**Metabolites of human A375 melanoma cells after 8 h of DMSO vehicle (positive-mode LC-MS)**

A375 is a BRAF-mutant human melanoma cell line. These parental cells were treated with DMSO vehicle for 8 hours as the reference in a study of ranolazine, a drug that inhibits mitochondrial fatty acid beta-oxidation. Cell pellets were extracted with cold methanol–acetonitrile–water and analysed by reversed-phase LC-MS in positive ion mode.

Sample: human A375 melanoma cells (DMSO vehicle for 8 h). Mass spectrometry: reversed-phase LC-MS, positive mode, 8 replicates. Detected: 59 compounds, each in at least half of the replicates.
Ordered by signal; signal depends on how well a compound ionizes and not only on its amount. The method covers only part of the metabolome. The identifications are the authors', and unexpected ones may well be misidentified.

rank	molecule
1	Creatine
2	Choline
3	CAR 2:0
4	Tryptophan
5	Carnitine
6	Glutamic acid
7	Sphingosine
8	Tyrosine
9	CAR 3:0
10	Spermidine
11	Glutamine
12	Methionine
13	5-Oxoproline
14	Acetylcholine
15	Caprylic acid
16	Spermine
17	dAMP
18	Arginine
19	Lysine
20	Indole-3-acetic acid
21	5,10-Methenyltetrahydrofolic acid
22	Nicotinamide
23	N-Acetylcitrulline
24	CAR 16:0
25	CAR 14:0
26	2-Aminomuconic acid
27	CAR 18:1
28	Creatinine
29	CAR 16:1
30	Phosphocreatine
31	Picolinic acid
32	CAR 5:0;OH
33	AMP
34	CAR 4:0
35	Cysteinylglycine
36	CAR 4:0;DC
37	Pyridoxal
38	CAR 5:1
39	CAR 4:0;OH
40	Asparagine
41	Indolepyruvic acid
42	Xanthine
43	N-Acetylornithine
44	5,6-Dihydrothymine
45	Ribose
46	Pyridoxamine 5'-phosphate
47	Anthranilic acid
48	Putrescine
49	2-Oxoadipic acid
50	Folic acid
51	S1P
52	gamma-Glutamylalanine
53	Hypoxanthine
54	Guanine
55	6-Phosphogluconolactone
56	5-Hydroxyindoleacetic acid
57	gamma-Glutamylcysteine
58	Indole-3-acetaldehyde
59	Pantetheine

Creatine, choline, acetylcarnitine and free carnitine rank highest, alongside tryptophan and glutamate. A series of acylcarnitines from short chains up to palmitoyl- and oleoylcarnitine is detected; long-chain acylcarnitines are the form in which fatty acids are carried into mitochondria for beta-oxidation. Polyamines such as spermidine and spermine are also prominent.